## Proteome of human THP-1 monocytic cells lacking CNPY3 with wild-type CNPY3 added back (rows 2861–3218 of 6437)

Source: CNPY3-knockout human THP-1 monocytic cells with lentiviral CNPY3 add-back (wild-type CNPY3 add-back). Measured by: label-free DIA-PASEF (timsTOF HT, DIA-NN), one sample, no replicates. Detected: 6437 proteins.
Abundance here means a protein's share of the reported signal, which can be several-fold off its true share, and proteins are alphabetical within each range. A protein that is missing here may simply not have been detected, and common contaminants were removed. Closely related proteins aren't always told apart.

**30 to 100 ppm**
gene	protein
AAGAB	Alpha- and gamma-adaptin-binding protein p34
AAK1	AP2-associated protein kinase 1
AAMDC	Mth938 domain-containing protein
AARSD1	Alanyl-tRNA editing protein Aarsd1
ACOX3	Peroxisomal acyl-coenzyme A oxidase 3
ACSF3	Malonate--CoA ligase ACSF3, mitochondrial
ACSS1	Acetyl-coenzyme A synthetase 2-like, mitochondrial
ACSS2	Acetyl-coenzyme A synthetase, cytoplasmic
ACTR5	Actin-related protein 5
AGMAT	Guanidino acid hydrolase, mitochondrial
AGPAT5	1-acyl-sn-glycerol-3-phosphate acyltransferase epsilon
AHCYL1	S-adenosylhomocysteine hydrolase-like protein 1
AKR1C2	Aldo-keto reductase family 1 member C2
AKR1C3/AKR1C1	Aldo-keto reductase family 1 member C3
AKT1S1	Proline-rich AKT1 substrate 1
ALDH1L1/ALDH1L2	Cytosolic 10-formyltetrahydrofolate dehydrogenase
ALDH1L2	Mitochondrial 10-formyltetrahydrofolate dehydrogenase
ANAPC1	Anaphase-promoting complex subunit 1
ARFIP1	Arfaptin-1
ARID3B	AT-rich interactive domain-containing protein 3B
ARL1	ADP-ribosylation factor-like protein 1
ARMC1	Armadillo repeat-containing protein 1
ARMC6	Armadillo repeat-containing protein 6
ASCC3	Activating signal cointegrator 1 complex subunit 3
ASDURF	ASNSD1 upstream open reading frame protein
ASL	Argininosuccinate lyase
ASPSCR1	Tether containing UBX domain for GLUT4
ATL2	Atlastin-2
ATP6V0A2	V-type proton ATPase 116 kDa subunit a 2
ATP6V1D	V-type proton ATPase subunit D
BCAM	Basal cell adhesion molecule
BPNT2	Golgi-resident adenosine 3',5'-bisphosphate 3'-phosphatase
BRK1	Protein BRICK1
C19orf25	UPF0449 protein C19orf25
C19orf53	Leydig cell tumor 10 kDa protein homolog
CBL	E3 ubiquitin-protein ligase CBL
CCDC12	Coiled-coil domain-containing protein 12
CCDC22	Coiled-coil domain-containing protein 22
CCDC59	Thyroid transcription factor 1-associated protein 26
CCDC6	Coiled-coil domain-containing protein 6
CCNA2	Cyclin-A2
CCNT1	Cyclin-T1
CCS	Copper chaperone for superoxide dismutase
CD33	Myeloid cell surface antigen CD33
CDC16	Cell division cycle protein 16 homolog
CDK13	Cyclin-dependent kinase 13
CDK4	Cyclin-dependent kinase 4
CDK5	Cyclin-dependent kinase 5
CDKAL1	Threonylcarbamoyladenosine tRNA methylthiotransferase
CEP43	Centrosomal protein 43
CGAS	Cyclic GMP-AMP synthase
CHCHD1	Small ribosomal subunit protein mS37
CHCHD2	Coiled-coil-helix-coiled-coil-helix domain-containing protein 2
CHEK2	Serine/threonine-protein kinase Chk2
CHMP6	Charged multivesicular body protein 6
CHMP7	Charged multivesicular body protein 7
CISD1	CDGSH iron-sulfur domain-containing protein 1
CKS1B	Cyclin-dependent kinases regulatory subunit 1
CLASP2	CLIP-associating protein 2
CLP1	Polyribonucleotide 5'-hydroxyl-kinase Clp1
CLPTM1L	Lipid scramblase CLPTM1L
CMC2	COX assembly mitochondrial protein 2 homolog
CNOT7	CCR4-NOT transcription complex subunit 7
COA4	Cytochrome c oxidase assembly factor 4 homolog, mitochondrial
COMMD9	COMM domain-containing protein 9
COQ8A	Atypical kinase COQ8A, mitochondrial
CPNE3	Copine-3
CPNE8	Copine-8
CPPED1	Serine/threonine-protein phosphatase CPPED1
CTBP2	C-terminal-binding protein 2
CUL5	Cullin-5
CWF19L1	CWF19-like protein 1
CYP20A1	Cytochrome P450 20A1
DBR1	Lariat debranching enzyme
DCAF1	DDB1- and CUL4-associated factor 1
DCAF13	DDB1- and CUL4-associated factor 13
DCTN3	Dynactin subunit 3
DDI2	Protein DDI1 homolog 2
DDX51	ATP-dependent RNA helicase DDX51
DEGS1	Sphingolipid delta(4)-desaturase DES1
DENND4B	DENN domain-containing protein 4B
DGLUCY	D-glutamate cyclase, mitochondrial
DHODH	Dihydroorotate dehydrogenase (quinone), mitochondrial
DHTKD1	2-oxoadipate dehydrogenase complex component E1
DHX33	ATP-dependent RNA helicase DHX33
DHX36	ATP-dependent DNA/RNA helicase DHX36
DIAPH2	Protein diaphanous homolog 2
DICER1	Endoribonuclease Dicer
DNAH6	Dynein axonemal heavy chain 6
DNAJC1	DnaJ homolog subfamily C member 1
DNTTIP1	Deoxynucleotidyltransferase terminal-interacting protein 1
DOK3	Docking protein 3
DTD1	D-aminoacyl-tRNA deacylase 1
DYRK1A	Dual specificity tyrosine-phosphorylation-regulated kinase 1A
EHMT1	Histone-lysine N-methyltransferase EHMT1
EIF1AX	Eukaryotic translation initiation factor 1A, X-chromosomal
EIF4G3	Eukaryotic translation initiation factor 4 gamma 3
ELP5	Elongator complex protein 5
EMC2	ER membrane protein complex subunit 2
EML4	Echinoderm microtubule-associated protein-like 4
ENOSF1	Mitochondrial enolase superfamily member 1
EPHA7	Ephrin type-A receptor 7
ERAL1	GTPase Era, mitochondrial
ERGIC2	Endoplasmic reticulum-Golgi intermediate compartment protein 2
ERI3	ERI1 exoribonuclease 3
ERLEC1	Endoplasmic reticulum lectin 1
ETV6	Transcription factor ETV6
EXOSC1	Exosome complex component CSL4
EXOSC3	Exosome complex component RRP40
FAM98A	Protein FAM98A
FASTKD2	FAST kinase domain-containing protein 2, mitochondrial
FBXO22	F-box only protein 22
FDFT1	Squalene synthase
FDX1	Adrenodoxin, mitochondrial
FER	Tyrosine-protein kinase Fer
FES	Tyrosine-protein kinase Fes/Fps
FNTA	Protein farnesyltransferase/geranylgeranyltransferase type-1 subunit alpha
FOXJ3	Forkhead box protein J3
FTO	Alpha-ketoglutarate-dependent dioxygenase FTO
GALNT1	Polypeptide N-acetylgalactosaminyltransferase 1
GALNT2	Polypeptide N-acetylgalactosaminyltransferase 2
GET4	Golgi to ER traffic protein 4 homolog
GGACT	Gamma-glutamylaminecyclotransferase
GLUL	Glutamine synthetase
GMFB	Glia maturation factor beta
GMPPA	Mannose-1-phosphate guanylyltransferase regulatory subunit alpha
GNAQ	Guanine nucleotide-binding protein G(q) subunit alpha
GNL1	Guanine nucleotide-binding protein-like 1
GOLGA2	Golgin subfamily A member 2
GOLGA8N	Golgin subfamily A member 8N
GOSR1	Golgi SNAP receptor complex member 1
GPALPP1	GPALPP motifs-containing protein 1
GPKOW	G-patch domain and KOW motifs-containing protein
GRIPAP1	GRIP1-associated protein 1
GTF3C2	General transcription factor 3C polypeptide 2
HAUS6	HAUS augmin-like complex subunit 6
HIP1	Huntingtin-interacting protein 1
HLA-DRB1	HLA class II histocompatibility antigen, DRB1 beta chain
HPF1	Histone PARylation factor 1
HSPA13	Heat shock 70 kDa protein 13
HSPA2	Heat shock-related 70 kDa protein 2
HTATSF1	17S U2 SnRNP complex component HTATSF1
HTT	Huntingtin
IAH1	Isoamyl acetate-hydrolyzing esterase 1 homolog
IFRD2	Interferon-related developmental regulator 2
ILVBL	2-hydroxyacyl-CoA lyase 2
INTS1	Integrator complex subunit 1
INTS11	Integrator complex subunit 11
INTS13	Integrator complex subunit 13
IPO8	Importin-8
JTB	Protein JTB
KIF11	Kinesin-like protein KIF11
KIFC1	Kinesin-like protein KIFC1
KNSTRN	Small kinetochore-associated protein
LARP1B/LARP1	La-related protein 1B
LDAH	Lipid droplet-associated hydrolase
LILRB4	Leukocyte immunoglobulin-like receptor subfamily B member 4
LIMS1	LIM and senescent cell antigen-like-containing domain protein 1
LMAN2L	VIP36-like protein
LPCAT2	Lysophosphatidylcholine acyltransferase 2
LPCAT3	Lysophospholipid acyltransferase 5
LRCH3	DISP complex protein LRCH3
LSM1	U6 snRNA-associated Sm-like protein LSm1
LTV1	Protein LTV1 homolog
LYN	Tyrosine-protein kinase Lyn
LYPLAL1	Lysophospholipase-like protein 1
LYRM7	Complex III assembly factor LYRM7
MACROH2A2	Core histone macro-H2A.2
MAIP1	m-AAA protease-interacting protein 1, mitochondrial
MAK16	Protein MAK16 homolog
MARS2	Methionine--tRNA ligase, mitochondrial
MAVS	Mitochondrial antiviral-signaling protein
MCAT	Malonyl-CoA-acyl carrier protein transacylase, mitochondrial
MECP2	Methyl-CpG-binding protein 2
METTL13	eEF1A lysine and N-terminal methyltransferase
METTL14	N(6)-adenosine-methyltransferase non-catalytic subunit METTL14
MIA2	Melanoma inhibitory activity protein 2
MIDEAS	Mitotic deacetylase-associated SANT domain protein
MIEN1	Migration and invasion enhancer 1
MMTAG2	Multiple myeloma tumor-associated protein 2
MNAT1	CDK-activating kinase assembly factor MAT1
MON2	Protein MON2 homolog
MORC2	ATPase MORC2
MPG	DNA-3-methyladenine glycosylase
MPP1	55 kDa erythrocyte membrane protein
MRPL4	Large ribosomal subunit protein uL4m
MRPS18B	Small ribosomal subunit protein mS40
MRPS18C	Small ribosomal subunit protein bS18m
MRPS6	Small ribosomal subunit protein bS6m
MSRB2	Methionine-R-sulfoxide reductase B2, mitochondrial
MTFP1	Mitochondrial fission process protein 1
MTMR14	Phosphatidylinositol-3,5-bisphosphate 3-phosphatase MTMR14
NAGK	N-acetyl-D-glucosamine kinase
NCF4	Neutrophil cytosol factor 4
NCK2	Cytoplasmic protein NCK2
NEK3	Serine/threonine-protein kinase Nek3
NEMF	Ribosome quality control complex subunit NEMF
NENF	Neudesin
NFATC2	Nuclear factor of activated T-cells, cytoplasmic 2
NFATC2IP	NFATC2-interacting protein
NISCH	Nischarin
NIT1	Deaminated glutathione amidase
NMD3	60S ribosomal export protein NMD3
NME3	Nucleoside diphosphate kinase 3
NRBP1	Nuclear receptor-binding protein
NRF1	Nuclear respiratory factor 1
NSUN4	5-cytosine rRNA methyltransferase NSUN4
NSUN5	28S rRNA (cytosine-C(5))-methyltransferase
NUB1	NEDD8 ultimate buster 1
NUBP2	Cytosolic Fe-S cluster assembly factor NUBP2
NUDT16	U8 snoRNA-decapping enzyme
NUDT4	Diphosphoinositol polyphosphate phosphohydrolase 2
NUP37	Nucleoporin Nup37
NVL	Nuclear valosin-containing protein-like
OSBPL9	Oxysterol-binding protein-related protein 9
OXA1L	Mitochondrial inner membrane protein OXA1L
PATL1	Protein PAT1 homolog 1
PBXIP1	Pre-B-cell leukemia transcription factor-interacting protein 1
PCBD1	Pterin-4-alpha-carbinolamine dehydratase
PCBD2	Pterin-4-alpha-carbinolamine dehydratase 2
PCID2	PCI domain-containing protein 2
PEX11B	Peroxisomal membrane protein 11B
PHF3	PHD finger protein 3
PI4KA	Phosphatidylinositol 4-kinase alpha
PICALM	Phosphatidylinositol-binding clathrin assembly protein
PIP4K2B	Phosphatidylinositol 5-phosphate 4-kinase type-2 beta
PLCB2	1-phosphatidylinositol 4,5-bisphosphate phosphodiesterase beta-2
PLCG1	1-phosphatidylinositol 4,5-bisphosphate phosphodiesterase gamma-1
PLEKHO2	Pleckstrin homology domain-containing family O member 2
PLOD1	Procollagen-lysine,2-oxoglutarate 5-dioxygenase 1
PMM2	Phosphomannomutase 2
POLR1A	DNA-directed RNA polymerase I subunit RPA1
POLR1F	DNA-directed RNA polymerase I subunit RPA43
POLR3C	DNA-directed RNA polymerase III subunit RPC3
POU2F2/POU2F1	POU domain, class 2, transcription factor 2
PPFIBP2	Liprin-beta-2
PPP1R9B	Neurabin-2
PPP4R3B	Serine/threonine-protein phosphatase 4 regulatory subunit 3B
PPP6C	Serine/threonine-protein phosphatase 6 catalytic subunit
PRCC	Proline-rich protein PRCC
PRKACA	cAMP-dependent protein kinase catalytic subunit alpha
PRMT6	Protein arginine N-methyltransferase 6
PRPF38A	Pre-mRNA-splicing factor 38A
PRSS12	Neurotrypsin
PSME3IP1	PSME3-interacting protein
PTBP2	Polypyrimidine tract-binding protein 2
PTPN23	Tyrosine-protein phosphatase non-receptor type 23
PTRHD1	Putative peptidyl-tRNA hydrolase PTRHD1
PUM1	Pumilio homolog 1
PUS7	Pseudouridylate synthase 7 homolog
QNG1	Queuosine 5'-phosphate N-glycosylase/hydrolase
QPRT	Nicotinate-nucleotide pyrophosphorylase [carboxylating]
RAB11FIP1	Rab11 family-interacting protein 1
RAB31	Ras-related protein Rab-31
RAB44	Ras-related protein Rab-44
RAB4B	Ras-related protein Rab-4B
RABGGTB	Geranylgeranyl transferase type-2 subunit beta
RABIF	Guanine nucleotide exchange factor MSS4
RASSF2	Ras association domain-containing protein 2
RBBP5	Retinoblastoma-binding protein 5
REPS1	RalBP1-associated Eps domain-containing protein 1
REXO2	Oligoribonuclease, mitochondrial
RGS10	Regulator of G-protein signaling 10
RNF20	E3 ubiquitin-protein ligase BRE1A
RNF213	E3 ubiquitin-protein ligase RNF213
RPL26L1	Ribosomal protein uL24-like
RPP25L	Ribonuclease P protein subunit p25-like protein
RPRD2	Regulation of nuclear pre-mRNA domain-containing protein 2
RRM2	Ribonucleoside-diphosphate reductase subunit M2
S100A10	Protein S100-A10
SCAF8	SR-related and CTD-associated factor 8
SCAMP1	Secretory carrier-associated membrane protein 1
SCARB2	Lysosome membrane protein 2
SDCBP	Syntenin-1
SDSL	Serine dehydratase-like
SFSWAP	Splicing factor, suppressor of white-apricot homolog
SHOC2	Leucine-rich repeat protein SHOC-2
SLC25A12	Electrogenic aspartate/glutamate antiporter SLC25A12, mitochondrial
SLC27A2	Long-chain fatty acid transport protein 2
SLC30A1	Proton-coupled zinc antiporter SLC30A1
SLC30A7	Zinc transporter 7
SLC38A1	Sodium-coupled neutral amino acid symporter 1
SLC67A1	Solute carrier family 67 member A1
SLU7	Pre-mRNA-splicing factor SLU7
SLX9	Ribosome biogenesis protein SLX9 homolog
SNAPIN	SNARE-associated protein Snapin
SNX9	Sorting nexin-9
SP9	Transcription factor Sp9
SPART	Spartin
SPDL1	Protein Spindly
SPIN1	Spindlin-1
SPTY2D1	Protein SPT2 homolog
STK11IP	Serine/threonine-protein kinase 11-interacting protein
STK24	Serine/threonine-protein kinase 24
STK39	STE20/SPS1-related proline-alanine-rich protein kinase
STRN	Striatin
SUN2	SUN domain-containing protein 2
SUZ12	Polycomb protein SUZ12
SYNRG	Synergin gamma
SYTL1	Synaptotagmin-like protein 1
TAB1	TGF-beta-activated kinase 1 and MAP3K7-binding protein 1
TACC1	Transforming acidic coiled-coil-containing protein 1
TAF12	Transcription initiation factor TFIID subunit 12
TBC1D23	TBC1 domain family member 23
TBL2	Transducin beta-like protein 2
TBRG4	FAST kinase domain-containing protein 4
TEX2	Testis-expressed protein 2
TFB1M	Dimethyladenosine transferase 1, mitochondrial
TFCP2	Alpha-globin transcription factor CP2
TGOLN2	Trans-Golgi network integral membrane protein 2
THBD	Thrombomodulin
THOC5	THO complex subunit 5
THYN1	Thymocyte nuclear protein 1
TICAM2/TMED7	TIR domain-containing adapter molecule 2
TIMELESS	Protein timeless homolog
TLE3	Transducin-like enhancer protein 3
TLR2	Toll-like receptor 2
TMED3	Transmembrane emp24 domain-containing protein 3
TMEM126A	Transmembrane protein 126A
TOLLIP	Toll-interacting protein
TRAPPC4	Trafficking protein particle complex subunit 4
TRIAP1	TP53-regulated inhibitor of apoptosis 1
TRIM21	E3 ubiquitin-protein ligase TRIM21
TRIM33	E3 ubiquitin-protein ligase TRIM33
TRIP6	Thyroid receptor-interacting protein 6
TRIT1	tRNA dimethylallyltransferase
TTC13	Tetratricopeptide repeat protein 13
TUBGCP3	Gamma-tubulin complex component 3
TXNIP	Thioredoxin-interacting protein
TXNRD2	Thioredoxin reductase 2, mitochondrial
UBE2R2	Ubiquitin-conjugating enzyme E2 R2
UBE2S	Ubiquitin-conjugating enzyme E2 S
UBE4A	Ubiquitin conjugation factor E4 A
UBXN7	UBX domain-containing protein 7
URI1	Unconventional prefoldin RPB5 interactor 1
USF1	Upstream stimulatory factor 1
USP19	Ubiquitin carboxyl-terminal hydrolase 19
USP24	Ubiquitin carboxyl-terminal hydrolase 24
VIPAS39	Spermatogenesis-defective protein 39 homolog
VPS11	Vacuolar protein sorting-associated protein 11 homolog
VPS16	Vacuolar protein sorting-associated protein 16 homolog
VRK3	Serine/threonine-protein kinase VRK3
WASHC4	WASH complex subunit 4
WDR55	WD repeat-containing protein 55
WDR70	WD repeat-containing protein 70
WDR76	WD repeat-containing protein 76
XPO7	Exportin-7
YIPF3	Protein YIPF3
YRDC	Threonylcarbamoyl-AMP synthase
YTHDF3	YTH domain-containing family protein 3
ZMYM3	Zinc finger MYM-type protein 3
ZNF148	Zinc finger protein 148
ZNF24	Zinc finger protein 24
ZNF512	Zinc finger protein 512
ZNF592	Zinc finger protein 592
ZNF629	Zinc finger protein 629
ZNRF2	E3 ubiquitin-protein ligase ZNRF2
ZW10	Centromere/kinetochore protein zw10 homolog